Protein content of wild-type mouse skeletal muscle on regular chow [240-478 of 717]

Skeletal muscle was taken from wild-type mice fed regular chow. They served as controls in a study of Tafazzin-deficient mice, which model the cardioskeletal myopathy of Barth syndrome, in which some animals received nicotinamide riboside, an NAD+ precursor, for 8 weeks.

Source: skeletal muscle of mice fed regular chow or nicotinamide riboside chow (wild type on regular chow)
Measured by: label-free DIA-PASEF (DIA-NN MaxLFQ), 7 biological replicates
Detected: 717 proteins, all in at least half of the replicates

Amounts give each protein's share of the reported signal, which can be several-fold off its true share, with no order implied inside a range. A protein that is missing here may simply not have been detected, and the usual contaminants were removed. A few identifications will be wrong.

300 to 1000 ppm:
Apoo – MICOS complex subunit Mic26
C1qbp – Complement component 1 Q subcomponent-binding protein, mitochondrial
Capzb – F-actin-capping protein subunit beta
Cox7a2 – Cytochrome c oxidase subunit 7A2, mitochondrial
Gsta4 – Glutathione S-transferase A4
Mup2/Mup1/Mup17 – Major urinary protein 2
Pfdn6 – Prefoldin subunit 6
Phb1 – Prohibitin 1
Rtn2 – Reticulon-2
S100a13 – Protein S100-A13
Ybx3 – Y-box-binding protein 3

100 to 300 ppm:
Aamdc – Mth938 domain-containing protein
Acaa2 – 3-ketoacyl-CoA thiolase, mitochondrial
Acadl – Long-chain specific acyl-CoA dehydrogenase, mitochondrial
Acadm – Medium-chain specific acyl-CoA dehydrogenase, mitochondrial
Aco2 – Aconitate hydratase, mitochondrial
Acot13 – Acyl-coenzyme A thioesterase 13
Actbl2 – Beta-actin-like protein 2
Acyp1 – Acylphosphatase-1
Adipoq – Adiponectin
Ahnak – AHNAK nucleoprotein (desmoyokin)
Ahsg – Alpha-2-HS-glycoprotein
Ak3 – GTP:AMP phosphotransferase AK3, mitochondrial
Anp32a – Acidic leucine-rich nuclear phosphoprotein 32 family member A
Anxa11 – Annexin A11
Anxa5 – Annexin A5
Anxa7 – Annexin A7
Apoe – Apolipoprotein E
Aqp1 – Aquaporin-1
Arhgdia – Rho GDP-dissociation inhibitor 1
Arpc5 – Actin-related protein 2/3 complex subunit 5
Art3 – Ecto-ADP-ribosyltransferase 3
Atox1 – Copper transport protein ATOX1
Atp2a1 – Sarcoplasmic/endoplasmic reticulum calcium ATPase 1
Atp5mf – ATP synthase F(0) complex subunit f, mitochondrial
Atp5mk – ATP synthase F(0) complex subunit k, mitochondrial
Azgp1 – Zinc-alpha-2-glycoprotein
Blvrb – Flavin reductase (NADPH)
C3 – Complement C3
Cab39 – Calcium-binding protein 39
Cavin3 – Caveolae-associated protein 3
Cd36 – Platelet glycoprotein 4
Cd9 – CD9 antigen
Cdh13 – Cadherin-13
Cdnf – Cerebral dopamine neurotrophic factor
Cdv3 – Protein CDV3
Ces1c – Carboxylesterase 1C
Chchd2 – Coiled-coil-helix-coiled-coil-helix domain-containing protein 2
Cisd1 – CDGSH iron-sulfur domain-containing protein 1
Cmpk1 – UMP-CMP kinase
Cops7a – COP9 signalosome complex subunit 7a
Cops8 – COP9 signalosome complex subunit 8
Coq8a – Atypical kinase COQ8A, mitochondrial
Cox6a2 – Cytochrome c oxidase subunit 6A2, mitochondrial
Crk – Adapter molecule crk
Cst3 – Cystatin-C
Cstb – Cystatin-B
Ctsb – Cathepsin B
Cyb5a – Cytochrome b5
Dctn2 – Dynactin subunit 2
Dlat – Dihydrolipoyllysine-residue acetyltransferase component of pyruvate dehydrogenase complex, mitochondrial
Dld – Dihydrolipoyl dehydrogenase, mitochondrial
Dusp3 – Dual specificity protein phosphatase 3
Ech1 – Delta(3,5)-Delta(2,4)-dienoyl-CoA isomerase, mitochondrial
Echs1 – Enoyl-CoA hydratase, mitochondrial
Edf1 – Endothelial differentiation-related factor 1
Eef1a2 – Elongation factor 1-alpha 2
Eef1b – Elongation factor 1-beta
Eef1d – Elongation factor 1-delta
Ehd2 – EH domain-containing protein 2
Eif3j1/Eif3j2 – Eukaryotic translation initiation factor 3 subunit J-A
Eif4h – Eukaryotic translation initiation factor 4H
Etfa – Electron transfer flavoprotein subunit alpha, mitochondrial
Fabp5 – Fatty acid-binding protein 5
Fahd1 – Oxaloacetate tautomerase FAHD1, mitochondrial
Fhl1 – Four and a half LIM domains protein 1
Fis1 – Mitochondrial fission 1 protein
Ftl1 – Ferritin light chain 1
Fundc2 – FUN14 domain-containing protein 2
Fus – RNA-binding protein FUS
Fxn – Frataxin, mitochondrial
Gc – Vitamin D-binding protein
Gcsh – Glycine cleavage system H protein, mitochondrial
Glod4 – Glyoxalase domain-containing protein 4
Got1 – Aspartate aminotransferase, cytoplasmic
Gpx3 – Glutathione peroxidase 3
Gsto1 – Glutathione S-transferase omega-1
Gyg1 – Glycogenin-1
Hadh – Hydroxyacyl-coenzyme A dehydrogenase, mitochondrial
Hadhb – Trifunctional enzyme subunit beta, mitochondrial
Hdgf – Hepatoma-derived growth factor
Hmgb1 – High mobility group protein B1
Hmox2 – Heme oxygenase 2
Hnrnpk – Heterogeneous nuclear ribonucleoprotein K
Hrc – Histidine rich calcium binding protein
Hsp90ab1 – Heat shock protein HSP 90-beta
Hspa9 – Stress-70 protein, mitochondrial
Idh3b – Isocitrate dehydrogenase
Ighg/Ighg2a – Ig gamma-2A chain C region, A allele
Igkc – Immunoglobulin kappa constant
Itgb1 – Integrin beta-1
Kgd4 – Alpha-ketoglutarate dehydrogenase component 4
Kng1 – Kininogen-1
Lama2 – Laminin subunit alpha-2
Ldhb – L-lactate dehydrogenase B chain
Lypla1 – Acyl-protein thioesterase 1
Lzic – Protein LZIC
Macrod1 – ADP-ribose glycohydrolase MACROD1
Macroh2a1 – Core histone macro-H2A.1
Manf – Mesencephalic astrocyte-derived neurotrophic factor
Mdp1 – Magnesium-dependent phosphatase 1
Mif – Macrophage migration inhibitory factor
Mpst – 3-mercaptopyruvate sulfurtransferase
Mrpl12 – Large ribosomal subunit protein bL12m
Mtatp8 – ATP synthase F(0) complex subunit 8
Mug1 – Murinoglobulin-1
Mustn1 – Musculoskeletal embryonic nuclear protein 1
Mybpc2 – Myosin-binding protein C, fast-type
Myl12b – Myosin regulatory light chain 12B
Myl6b – Myosin light chain 6B
Myom2 – Myomesin 2
Myoz2 – Myozenin-2
Nap1l4 – Nucleosome assembly protein 1-like 4
Ncl – Nucleolin
Ndufa12 – NADH dehydrogenase [ubiquinone] 1 alpha subcomplex subunit 12
Ndufa2 – NADH dehydrogenase [ubiquinone] 1 alpha subcomplex subunit 2
Ndufa5 – NADH dehydrogenase [ubiquinone] 1 alpha subcomplex subunit 5
Ndufa7 – NADH dehydrogenase [ubiquinone] 1 alpha subcomplex subunit 7
Ndufb3 – NADH dehydrogenase [ubiquinone] 1 beta subcomplex subunit 3
Ndufb5 – NADH dehydrogenase [ubiquinone] 1 beta subcomplex subunit 5, mitochondrial
Ndufb6 – NADH dehydrogenase [ubiquinone] 1 beta subcomplex subunit 6
Ndufb8 – NADH dehydrogenase [ubiquinone] 1 beta subcomplex subunit 8, mitochondrial
Ndufs5 – NADH dehydrogenase [ubiquinone] iron-sulfur protein 5
Nefl – Neurofilament light polypeptide
Nenf – Neudesin
Nme1 – Nucleoside diphosphate kinase A
Nol3 – Nucleolar protein 3
Nucb1 – Nucleobindin-1
Nutf2 – Nuclear transport factor 2
P4hb – Protein disulfide-isomerase
Pacsin3 – Protein kinase C and casein kinase II substrate protein 3
Pbxip1 – Pre-B-cell leukemia transcription factor-interacting protein 1
Pcmt1 – Protein-L-isoaspartate(D-aspartate) O-methyltransferase
Pdap1 – 28 kDa heat- and acid-stable phosphoprotein
Pdha1 – Pyruvate dehydrogenase E1 component subunit alpha, somatic form, mitochondrial
Pdhb – Pyruvate dehydrogenase E1 component subunit beta, mitochondrial
Pdia3 – Protein disulfide-isomerase A3
Pdlim1 – PDZ and LIM domain protein 1
Pdlim3 – PDZ and LIM domain protein 3
Pfkm – ATP-dependent 6-phosphofructokinase, muscle type
Pfn1 – Profilin-1
Pgls – 6-phosphogluconolactonase
Pgm5 – Phosphoglucomutase-like protein 5
Phb2 – Prohibitin-2
Phkg1 – Phosphorylase b kinase gamma catalytic chain, skeletal muscle/heart isoform
Plg – Plasminogen
Ppp1r7 – Protein phosphatase 1 regulatory subunit 7
Ppp2r1a – Serine/threonine-protein phosphatase 2A 65 kDa regulatory subunit A alpha isoform
Prorsd1 – Prolyl-tRNA synthetase associated domain-containing protein 1
Psma1 – Proteasome subunit alpha type-1
Psma3 – Proteasome subunit alpha type-3
Psma5 – Proteasome subunit alpha type-5
Psma7 – Proteasome subunit alpha type-7
Psmb2 – Proteasome subunit beta type-2
Psmb4 – Proteasome subunit beta type-4
Psmd11 – 26S proteasome non-ATPase regulatory subunit 11
Psmd9 – 26S proteasome non-ATPase regulatory subunit 9
Qdpr – Dihydropteridine reductase
Rab11b/Rab11a – Ras-related protein Rab-11B
Rad23a – UV excision repair protein RAD23 homolog A
Rad23b – UV excision repair protein RAD23 homolog B
Rbm3 – RNA-binding protein 3
Rpl10a – Large ribosomal subunit protein uL1
Rpl13 – Large ribosomal subunit protein eL13
Rpl18 – Large ribosomal subunit protein eL18
Rpl22 – Large ribosomal subunit protein eL22
Rpl23a – Large ribosomal subunit protein uL23
Rpl27a – Large ribosomal subunit protein uL15
Rpl30 – Large ribosomal subunit protein eL30
Rpl7a – Large ribosomal subunit protein eL8
Rplp0 – Large ribosomal subunit protein uL10
Rps10 – Small ribosomal subunit protein eS10
Rps14 – Small ribosomal subunit protein uS11
Rps16 – Small ribosomal subunit protein uS9
Rps20 – Small ribosomal subunit protein uS10
Rps21 – Small ribosomal subunit protein eS21
Rps28 – Small ribosomal subunit protein eS28
Rps3 – Small ribosomal subunit protein uS3
Rps3a – Small ribosomal subunit protein eS1
Rps9 – Small ribosomal subunit protein uS4
Rpsa – Small ribosomal subunit protein uS2
Rsu1 – Ras suppressor protein 1
Sar1b – Small COPII coat GTPase SAR1B
Scp2 – Sterol carrier protein 2
Sdhb – Succinate dehydrogenase [ubiquinone] iron-sulfur subunit, mitochondrial
Serpina1d – Alpha-1-antitrypsin 1-4
Serpinb6 – Serpin B6
Serpinf1 – Pigment epithelium-derived factor
Serpinf2 – Alpha-2-antiplasmin
Set – Protein SET
Sgca – Alpha-sarcoglycan
Skp1 – S-phase kinase-associated protein 1
Slc25a11 – Mitochondrial 2-oxoglutarate/malate carrier protein
Slmap – Sarcolemmal membrane-associated protein
Smpx – Small muscular protein
Smtnl2 – Smoothelin-like protein 2
Sncg – Gamma-synuclein
Snrpe – Small nuclear ribonucleoprotein E
Sod2 – Superoxide dismutase [Mn], mitochondrial
Sod3 – Extracellular superoxide dismutase [Cu-Zn]
Spr – Sepiapterin reductase
Srsf1 – Serine/arginine-rich splicing factor 1
St13 – Hsc70-interacting protein
Stip1 – Stress-induced-phosphoprotein 1
Sub1 – Activated RNA polymerase II transcriptional coactivator p15
Sucla2 – Succinate--CoA ligase [ADP-forming] subunit beta, mitochondrial
Tagln2 – Transgelin-2
Taldo1 – Transaldolase
Tfam – Transcription factor A, mitochondrial
Timm13 – Mitochondrial import inner membrane translocase subunit Tim13
Tpd52 – Tumor protein D52
Tpd52l2 – Tumor protein D54
Tpm4 – Tropomyosin alpha-4 chain
Tppp3 – Tubulin polymerization-promoting protein family member 3
Trim72 – Tripartite motif-containing protein 72
Ttn – Titin
Tuba4a/Tuba8/Tuba1c/… – Tubulin alpha-4A chain
Tufm – Elongation factor Tu, mitochondrial
Txn2 – Thioredoxin, mitochondrial
Txndc17 – Thioredoxin domain-containing protein 17
Ube2v1/Ube2v2 – Ubiquitin-conjugating enzyme E2 variant 1
Ugp2 – UTP--glucose-1-phosphate uridylyltransferase
Uqcr10 – Cytochrome b-c1 complex subunit 9
Uqcrc1 – Cytochrome b-c1 complex subunit 1, mitochondrial
Uqcrq – Cytochrome b-c1 complex subunit 8
Vtn – Vitronectin
Ywhab – 14-3-3 protein beta/alpha
Ywhah – 14-3-3 protein eta
Ywhaz – 14-3-3 protein zeta/delta